## Drosophila melanogaster CG3560 (Cytochrome b-c1 complex subunit 7) [Q9VXI6]

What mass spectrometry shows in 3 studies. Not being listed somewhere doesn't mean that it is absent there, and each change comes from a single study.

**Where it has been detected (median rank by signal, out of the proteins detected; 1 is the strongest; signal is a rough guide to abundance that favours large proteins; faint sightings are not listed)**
  whole body | rank 390 of 3100 (1 study)
  female reproductive tract | rank 370 of 1700 (1 study)
  male accessory gland | rank 600 of 1500 (1 study)

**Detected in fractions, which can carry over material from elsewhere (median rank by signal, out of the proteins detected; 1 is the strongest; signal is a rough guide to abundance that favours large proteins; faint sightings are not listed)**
  S2 cells, lipid droplets | rank 900 of 4100 (1 study)